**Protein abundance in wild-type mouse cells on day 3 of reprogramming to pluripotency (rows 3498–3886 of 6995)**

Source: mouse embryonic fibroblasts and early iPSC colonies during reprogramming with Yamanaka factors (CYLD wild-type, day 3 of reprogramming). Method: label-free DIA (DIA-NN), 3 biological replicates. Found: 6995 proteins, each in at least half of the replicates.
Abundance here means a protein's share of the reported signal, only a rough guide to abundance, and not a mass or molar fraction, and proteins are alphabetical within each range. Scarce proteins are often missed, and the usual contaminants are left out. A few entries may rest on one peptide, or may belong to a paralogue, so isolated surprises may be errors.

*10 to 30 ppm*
ATP-binding cassette sub-family B member 10, mitochondrial (Abcb10); Lysophosphatidylserine lipase ABHD12 (Abhd12); Active breakpoint cluster region-related protein (Abr/Bcr); Acyl-coenzyme A thioesterase 8 (Acot8); Long-chain-fatty-acid--CoA ligase 1 (Acsl1); Adenosine deaminase (Ada); Disintegrin and metalloproteinase domain-containing protein 10 (Adam10); All-trans-retinol dehydrogenase [NAD(+)] ADH7 (Adh7); Axin interactor, dorsalization-associated protein (Aida); Ferroptosis suppressor protein 1 (Aifm2); Aldo-keto reductase family 1 member B7 (Akr1b7); RNA demethylase ALKBH5 (Alkbh5); Anaphase-promoting complex subunit 5 (Anapc5); Anthrax toxin receptor 1 (Antxr1); Amyloid beta precursor protein binding family B member 1 (Apbb1); Serine/threonine-protein kinase A-Raf (Araf); Rho GTPase-activating protein 10 (Arhgap10); Rho GTPase-activating protein 35 (Arhgap35); Rho guanine nucleotide exchange factor 6 (Arhgef6/Arhgef7); AT-rich interactive domain-containing protein 2 (Arid2); Armadillo repeat-containing protein 8 (Armc8); ATPase family AAA domain-containing protein 2 (Atad2); Autophagy-related protein 2 homolog B (Atg2b); Renin receptor (Atp6ap2); V-type proton ATPase 116 kDa subunit a 1 (Atp6v0a1); V-type proton ATPase subunit d 1 (Atp6v0d1); Methylglutaconyl-CoA hydratase, mitochondrial (Auh); Bcl-2-like protein 13 (Bcl2l13).
Breakpoint cluster region protein (Bcr); Beclin-1 (Becn1); Bromodomain PHD finger transcription factor (Bptf); Bromodomain-containing protein 2 (Brd2); Bromodomain-containing protein 4 (Brd4); Caspase-8 (Casp8); Coiled-coil and C2 domain-containing protein 1A (Cc2d1a); Coiled-coil domain-containing protein 12 (Ccdc12); Coiled-coil domain-containing protein 14 (Ccdc14); Coiled-coil domain-containing protein 174 (Ccdc174); G1/S-specific cyclin-D3 (Ccnd3); Cyclin-T1 (Ccnt1); Copper chaperone for superoxide dismutase (Ccs); Cell division cycle protein 16 homolog (Cdc16); CUB domain-containing protein 1 (Cdcp1); Cadherin-2 (Cdh2); Cyclin-dependent kinase 13 (Cdk13); Cyclin-dependent kinase 9 (Cdk9); Centrin-2 (Cetn2); DNA helicase (Chd3); Serine/threonine-protein kinase Chk2 (Chek2); Charged multivesicular body protein 1B1 (Chmp1b1/Chmp1b2); Charged multivesicular body protein 4c (Chmp4c/Chmp4b); Cytosolic iron-sulfur assembly component 3 (Ciao3); Cytoskeleton-associated protein 2 (Ckap2); Dual specificity protein kinase CLK3 (Clk3); Cap-specific mRNA (nucleoside-2'-O-)-methyltransferase 1 (Cmtr1); Bifunctional coenzyme A synthase (Coasy).
Conserved oligomeric Golgi complex subunit 1 (Cog1); COP9 signalosome complex subunit 7b (Cops7b); Coronin-1A (Coro1a); Cytochrome c oxidase subunit 5A, mitochondrial (Cox5a); Copine-2 (Cpne2); Cleavage and polyadenylation specificity factor subunit 4 (Cpsf4); Complement component receptor 1-like protein (Cr1l); Protein cereblon (Crbn); Cardiolipin synthase (CMP-forming) (Crls1); Dihydropyrimidinase-related protein 1 (Crmp1); Peroxisomal carnitine O-octanoyltransferase (Crot); Cryptochrome-1 (Cry1/Cry2); Ketimine reductase mu-crystallin (Crym); RNA polymerase II subunit A C-terminal domain phosphatase (Ctdp1); CUE domain-containing protein 2 (Cuedc2); Protein CUSTOS (Custos); Pre-mRNA-splicing factor CWC25 homolog (Cwc25); CXXC-type zinc finger protein 1 (Cxxc1); Leydig cell tumor 10 kDa protein homolog (D8Ertd738e); Disabled homolog 2 (Dab2); 2,4-dienoyl-CoA reductase [(3E)-enoyl-CoA-producing], mitochondrial (Decr1); Deoxyhypusine synthase (Dhps); Endoribonuclease Dicer (Dicer1); DnaJ homolog subfamily B member 4 (Dnajb4); Dedicator of cytokinesis protein 11 (Dock11); Docking protein 1 (Dok1); Dipeptidyl peptidase 2 (Dpp7); Protein C-mannosyl-transferase DPY19L1 (Dpy19l1).
tRNA-dihydrouridine(20) synthase [NAD(P)+]-like (Dus2); Dual specificity protein phosphatase (Dusp9); Dynein light chain roadblock-type 1 (Dynlrb1); Embigin (Emb); ER membrane protein complex subunit 10 (Emc10); Histone acetyltransferase p300 (Ep300/Crebbp); Ephrin type-A receptor 2 (Epha2); Epsin-2 (Epn2); Epidermal growth factor receptor substrate 15-like 1 (Eps15l1); GTPase Era, mitochondrial (Eral1); ERI1 exoribonuclease 3 (Eri3); Exocyst complex component 2 (Exoc2); Exocyst complex component 3 (Exoc3); Exocyst complex component 8 (Exoc8); Protein FAM118B (Fam118b); Protein FAM234A (Fam234a); Fibulin-2 (Fbln2); F-box only protein 30 (Fbxo30); F-box/WD repeat-containing protein 10 (Fbxw10); F-box/WD repeat-containing protein 11 (Fbxw11); Fasciculation and elongation protein zeta-2 (Fez2); Peptidyl-prolyl cis-trans isomerase FKBP7 (Fkbp7); FAD synthase (Flad1); Protein FMC1 homolog (Fmc1); Large ribosomal subunit protein mL64 (Gadd45gip1); Guanidinoacetate N-methyltransferase (Gamt); GRIP and coiled-coil domain-containing protein 2 (Gcc2); Gem (Nuclear organelle) associated protein 4 (Gemin4).
ADP-ribosylation factor-binding protein GGA1 (Gga1); GRB10-interacting GYF protein 2 (Gigyf2); Beta-galactosidase (Glb1); Cytokine-like nuclear factor N-PAC (Glyr1); GDP-mannose 4,6 dehydratase (Gmds); Guanine nucleotide-binding protein-like 3-like protein (Gnl3l); N-acetylglucosamine-1-phosphotransferase subunits alpha/beta (Gnptab); Golgin subfamily A member 5 (Golga5); Golgi phosphoprotein 3-like (Golph3l); Glycerol-3-phosphate dehydrogenase 1-like protein (Gpd1l); Progranulin (Grn); Transcription initiation factor IIA subunit 2 (Gtf2a2); General transcription factor IIIC, polypeptide 3 (Gtf3c3); G2 and S phase-expressed protein 1 (Gtse1); H1 histone family, member X (H1f10); HAUS augmin-like complex subunit 3 (Haus3); Histone deacetylase 7 (Hdac7); E3 ubiquitin-protein ligase HERC2 (Herc2); 3-hydroxyisobutyryl-CoA hydrolase, mitochondrial (Hibch); Hypoxia-inducible factor 1-alpha inhibitor (Hif1an); Adenosine 5'-monophosphoramidase HINT2 (Hint2); 3-hydroxy-3-methylglutaryl-coenzyme A reductase (Hmgcr); Heme oxygenase 2 (Hmox2); HCLS1-binding protein 3 (Hs1bp3); Estradiol 17-beta-dehydrogenase 11 (Hsd17b11); Protein HTATIP2 (Htatip2); Immediate early response 3-interacting protein 1 (Ier3ip1); Inhibitor of nuclear factor kappa-B kinase subunit beta (Ikbkb).
Protein jagged-1 (Jag1); Junctional cadherin 5-associated protein (Jcad); Jupiter microtubule associated homolog 2 (Jpt2); Transcription factor JunB (Junb); KN motif and ankyrin repeat domain-containing protein 2 (Kank2); Potassium channel tetramerisation domain-containing 17 (Kctd17); Lysine-specific demethylase 5C (Kdm5c); Kelch-like ECH-associated protein 1 (Keap1); Kinesin-like protein KIF3B (Kif3b); Protein KRI1 homolog (Kri1); Trans-L-3-hydroxyproline dehydratase (L3hypdh); Glutathione S-transferase LANCL1 (Lancl1); Probable leucine--tRNA ligase, mitochondrial (Lars2); Lysocardiolipin acyltransferase 1 (Lclat1); Putative RNA-binding protein Luc7-like 1 (Luc7l); Transcription factor MafG (Mafg/Mafk); Melanoma-associated antigen D1 (Maged1); Lysosomal alpha-mannosidase (Man2b1); Epididymis-specific alpha-mannosidase (Man2b2); Dual specificity mitogen-activated protein kinase kinase 7 (Map2k7); Cell surface glycoprotein MUC18 (Mcam); Mediator of RNA polymerase II transcription subunit 14 (Med14); Lysosomal dipeptide transporter MFSD1 (Mfsd1); Microsomal glutathione S-transferase 1 (Mgst1); Calcium uptake protein 2, mitochondrial (Micu2); Mixed lineage kinase domain-like protein (Mlkl); MMS19 nucleotide excision repair protein homolog (Mms19); 3-mercaptopyruvate sulfurtransferase (Mpst).
Large ribosomal subunit protein bL28m (Mrpl28); Large ribosomal subunit protein mL41 (Mrpl41); Small ribosomal subunit protein uS12m (Mrps12); Small ribosomal subunit protein uS15m (Mrps15); Small ribosomal subunit protein bS21m (Mrps21); Translation initiation factor IF-2, mitochondrial (Mtif2); Serine/threonine-protein kinase mTOR (Mtor); Mitochondrial transcription rescue factor 1 (Mtres1); SOSS complex subunit B1 (Nabp2); Neuroblastoma-amplified sequence (Nbas); Condensin-2 complex subunit G2 (Ncapg2); NADH dehydrogenase [ubiquinone] 1 alpha subcomplex subunit 1 (Ndufa1); NADH dehydrogenase [ubiquinone] iron-sulfur protein 6, mitochondrial (Ndufs6); NADH dehydrogenase [ubiquinone] flavoprotein 3, mitochondrial (Ndufv3); Serine/threonine-protein kinase Nek9 (Nek9); Negative elongation factor D (Nelfcd); Nuclear factor 1 X-type (Nfix/Nfia); NFU1 iron-sulfur cluster scaffold homolog, mitochondrial (Nfu1); Transcriptional repressor NF-X1 (Nfx1); Nuclear transcription factor, X-box-binding-like 1 (Nfxl1); Nipped-B-like protein (Nipbl); Protein NipSnap homolog 1 (Nipsnap1); NF-kappa-B-repressing factor (Nkrf); Nucleolar protein 8 (Nol8); Nucleolar MIF4G domain-containing protein 1 (Nom1); Probable aminopeptidase NPEPL1 (Npepl1); Nuclear receptor-binding protein (Nrbp1); Cytosolic 5'-nucleotidase 3A (Nt5c3a).
Uridine diphosphate glucose pyrophosphatase NUDT14 (Nudt14); Acyl-coenzyme A diphosphatase NUDT19 (Nudt19); Numb-like protein (Numbl/Numb); Nuclear pore glycoprotein p62 (Nup62); Protein odr-4 homolog (Odr4); OTU domain-containing protein 7B (Otud7b); Oxidoreductase NAD-binding domain-containing protein 1 (Oxnad1); P2X purinoceptor 4 (P2rx4); Endoplasmic reticulum protein SC65 (P3h4); Platelet-activating factor acetylhydrolase IB subunit alpha1 (Pafah1b3); Paralemmin-3 (Palm3); Protein polybromo-1 (Pbrm1); Propionyl-CoA carboxylase beta chain, mitochondrial (Pccb); Ethanolamine-phosphate cytidylyltransferase (Pcyt2); Peptide deformylase, mitochondrial (Pdf); Pyruvate dehydrogenase protein X component, mitochondrial (Pdhx); 3-phosphoinositide-dependent protein kinase 1 (Pdpk1); Plasmanylethanolamine desaturase 1 (Peds1); Peflin (Pef1); Pyroglutamyl-peptidase 1 (Pgpep1); PHD finger protein 10 (Phf10); PHD finger protein 3 (Phf3); Phosphatidylinositol 4-kinase beta (Pi4kb); Phosphatidylinositol 3-kinase catalytic subunit type 3 (Pik3c3); Phosphatidylinositol 3-kinase regulatory subunit alpha (Pik3r1); Phosphoinositide 3-kinase regulatory subunit 4 (Pik3r4); PITH domain-containing protein 1 (Pithd1); 1-phosphatidylinositol 4,5-bisphosphate phosphodiesterase gamma-1 (Plcg1).
Pleckstrin homology domain-containing family G member 5 (Plekhg5); Pleckstrin homology domain-containing family O member 2 (Plekho2); Plasminogen receptor (KT) (Plgrkt); Plastin-1 (Pls1); Pogo transposable element with ZNF domain (Pogz); DNA polymerase delta subunit 3 (Pold3); DNA-directed RNA polymerase II subunit RPB7 (Polr2g); DNA-directed RNA polymerase III subunit RPC2 (Polr3b); DNA-directed RNA polymerase III subunit RPC5 (Polr3e); DNA-directed RNA polymerase III subunit RPC6 (Polr3f); DNA-directed RNA polymerase III subunit RPC7 (Polr3g); Ribonuclease P protein subunit p20 (Pop7); Protein phosphatase 1A (Ppm1a); Protein phosphatase 1 regulatory subunit 12C (Ppp1r12c); Neurabin-2 (Ppp1r9b); Serine/threonine-protein phosphatase 2A 56 kDa regulatory subunit alpha isoform (Ppp2r5a); Lysosomal thioesterase PPT2 (Ppt2); Protein regulator of cytokinesis 1 (Prc1); Papillary Renal Cell carcinoma (Translocation-associated) (Prcc); Phosphatidylinositol 3,4,5-trisphosphate-dependent Rac exchanger 1 protein (Prex1); PRKR-interacting protein 1 (Prkrip1); Serine/threonine-protein kinase PRP4 homolog (Prp4k); Protein PRRC1 (Prrc1); Exopolyphosphatase PRUNE1 (Prune1); Proline/serine-rich coiled-coil protein 1 (Psrc1); Pentatricopeptide repeat-containing protein 1, mitochondrial (Ptcd1); Phosphatidylserine synthase 1 (Ptdss1); Prostaglandin G/H synthase 1 (Ptgs1).
Tyrosine-protein phosphatase non-receptor type 12 (Ptpn12); Tyrosine-protein phosphatase non-receptor type 21 (Ptpn21); Receptor-type tyrosine-protein phosphatase F (Ptprf); tRNA pseudouridine synthase-like 1 (Pusl1); Transcriptional regulator QRICH1 (Qrich1); Glutamyl-tRNA(Gln) amidotransferase subunit A, mitochondrial (Qrsl1); Sulfhydryl oxidase 2 (Qsox2); Ras-related protein Rab-22A (Rab22a); Ran-binding protein 9 (Ranbp9); Ras-related protein Rap-2c (Rap2c); Retinoblastoma-associated protein (Rb1); E3 ubiquitin-protein ligase RBBP6 (Rbbp6); Serine hydrolase RBBP9 (Rbbp9); RNA-binding protein 12 (Rbm12); Roquin-1 (Rc3h1); Receptor expression-enhancing protein 4 (Reep4); N-acylglucosamine 2-epimerase (Renbp); DNA-binding protein REPIN1 (Repin1); Rhophilin-2 (Rhpn2); Serine/threonine-protein kinase RIO2 (Riok2); RNA ligase 1 (Rlig1); RING finger protein 214 (Rnf214); Tyrosine-protein kinase transmembrane receptor ROR2 (Ror2); Retinoid isomerohydrolase (Rpe65); Ribosomal protein S6 kinase beta-1 (Rps6kb1); Ribosomal protein S6 kinase beta-2 (Rps6kb2); Retrotransposon-like protein 1 (Rtl1); RWD domain-containing protein 1 (Rwdd1).
Protein SAAL1 (Saal1); Protein Smaug homolog 2 (Samd4b); SR-related and CTD-associated factor 8 (Scaf8); Secretory carrier-associated membrane protein 2 (Scamp2); Splicing regulator SDE2 (Sde2); Sentrin-specific protease 7 (Senp7); Septin-10 (Septin10); Septin-6 (Septin6); Histone-lysine N-methyltransferase SETD2 (Setd2); Actin-histidine N-methyltransferase (Setd3); Swi5-dependent recombination DNA repair protein 1 homolog (Sfr1); Solute carrier family 15 member 4 (Slc15a4); Monocarboxylate transporter 4 (Slc16a3); Peroxisomal membrane protein PMP34 (Slc25a17); Mitochondrial carnitine/acylcarnitine carrier protein (Slc25a20); Choline transporter-like protein 2 (Slc44a2); SWI/SNF-related matrix-associated actin-dependent regulator of chromatin subfamily A containing DEAD/H box 1 (Smarcad1); Serine/threonine-protein kinase SMG1 (Smg1); Cyclic GMP-AMP phosphodiesterase SMPDL3A (Smpdl3a); Spermine synthase (Sms); Sorting nexin-17 (Snx17); Transcription factor Sp3 (Sp3); Spermatogenesis-associated serine-rich protein 2 (Spats2); Kinetochore protein Spc25 (Spc25); Signal peptidase complex subunit 3 (Spcs3); Secreted phosphoprotein 24 (Spp2); SPRY domain-containing protein 7 (Spryd7); Steroid receptor RNA activator 1 (Sra1).
S1 RNA-binding domain-containing protein 1 (Srbd1); Snf2-related CREBBP activator protein (Srcap); Serum response factor-binding protein 1 (Srfbp1); Signal recognition particle 9 kDa protein (Srp9); CMP-N-acetylneuraminate-beta-galactosamide-alpha-2,3-sialyltransferase 1 (St3gal1); Signal transducing adapter molecule 1 (Stam); Stromal interaction molecule 1 (Stim1); Serine/threonine-protein kinase 10 (Stk10); Serine/threonine-protein kinase 26 (Stk26/Stk24); Formylglycine-generating enzyme (Sumf1); SUN domain-containing protein 2 (Sun2); Sulfite oxidase, mitochondrial (Suox); Transcription initiation factor TFIID subunit 4B (Taf4b); Transcription initiation factor TFIID subunit 9 (Taf9); RISC-loading complex subunit TARBP2 (Tarbp2); TBC1 domain family member 10B (Tbc1d10b); Tubulin-specific chaperone C (Tbcc); Serine/threonine-protein kinase TBK1 (Tbk1); Telomere length regulation protein TEL2 homolog (Telo2); Trimethylguanosine synthase (Tgs1); Mitochondrial import inner membrane translocase subunit Tim9 (Timm9); TIP41-like protein (Tiprl); Tight junction-associated protein 1 (Tjap1); Transmembrane protein 120A (Tmem120a); Transmembrane protein 19 (Tmem19); Transmembrane protein 87A (Tmem87a); Thymosin beta-10 (Tmsb10); Protein O-mannosyl-transferase TMTC3 (Tmtc3).
DNA topoisomerase I, mitochondrial (Top1mt); DNA topoisomerase 3-beta-1 (Top3b); Torsin-1A-interacting protein 2 (Tor1aip2); Cellular tumor antigen p53 (Tp53); Two pore calcium channel protein 1 (Tpcn1); TraB domain-containing protein (Trabd); Trafficking protein particle complex subunit 11 (Trappc11); E3 ubiquitin-protein ligase TRIM47 (Trim47); Tumor susceptibility gene 101 protein (Tsg101); Tetraspanin-31 (Tspan31); Translocator protein (Tspo); Tetratricopeptide repeat protein 39B (Ttc39b); Transcription termination factor 2 (Ttf2); Tubulin alpha-3 chain (Tuba3a); Gamma-tubulin complex component 2 (Tubgcp2); Gamma-tubulin complex component 3 (Tubgcp3); Dolichyl-diphosphooligosaccharide--protein glycosyltransferase subunit TUSC3 (Tusc3/Magt1); Terminal uridylyltransferase 7 (Tut7); Uveal autoantigen with coiled-coil domains and ankyrin repeats (Uaca); Ubiquitin-conjugating enzyme E2 A (Ube2a); Ubiquitin-protein ligase E3C (Ube3c); Ubiquitin-like domain-containing CTD phosphatase 1 (Ublcp1); UBX domain-containing protein 4 (Ubxn4); Ufm1-specific protease 2 (Ufsp2); UPF3 regulator of nonsense transcripts homolog B (yeast) (Upf3b); Cytochrome b-c1 complex subunit 8 (Uqcrq); Nucleolar pre-ribosomal-associated protein 1 (Urb1); Ubiquitin carboxyl-terminal hydrolase 36 (Usp36).
Ubiquitin carboxyl-terminal hydrolase 45 (Usp45); Vascular cell adhesion protein 1 (Vcam1); Spermatogenesis-defective protein 39 homolog (Vipas39); Vacuolar ATPase assembly protein VMA22 (Vma22); Vacuole membrane protein 1 (Vmp1); Vacuolar protein sorting-associated protein VTA1 homolog (Vta1); Vesicle transport through interaction with t-SNAREs homolog 1B (Vti1b); WW domain-binding protein 4 (Wbp4); WD repeat-containing protein 11 (Wdr11); Exportin-7 (Xpo7); 5'-3' exoribonuclease 1 (Xrn1); Transcriptional coactivator YAP1 (Yap1); Protein YIPF6 (Yipf6); Protein yippee-like 5 (Ypel5); Zinc finger and BTB domain-containing protein 11 (Zbtb11); Zinc finger CCCH domain-containing protein 13 (Zc3h13); Palmitoyltransferase ZDHHC5 (Zdhhc5); Zinc finger protein 644 (Zfp644); Zinc finger matrin-type protein 3 (Zmat3); Zinc finger protein 106 (Znf106); E3 ubiquitin-protein ligase ZNF598 (Znf598); Zinc finger protein 787 (Znf787); Zinc finger protein 830 (Znf830); NFX1-type zinc finger-containing protein 1 (Znfx1); Box C/D snoRNA protein 1 (Znhit6).